CD630_10050, NAD-dependent malic enzyme in Clostridioides difficile

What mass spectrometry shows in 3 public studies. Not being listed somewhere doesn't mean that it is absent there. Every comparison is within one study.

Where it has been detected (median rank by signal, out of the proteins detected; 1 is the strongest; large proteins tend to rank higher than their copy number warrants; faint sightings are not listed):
cultured cells [#650 of 1600 (3 studies, 240 to 1200)]
cultured cells (Clostridioides difficile with Agathobacter rectalis) [#850 of 1700 (1 study)]

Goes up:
co-culture with Agathobacter rectalis vs mono-culture [Clostridioides difficile 630 grown anaerobically in mGAM medium]: 1.9-fold (n=4)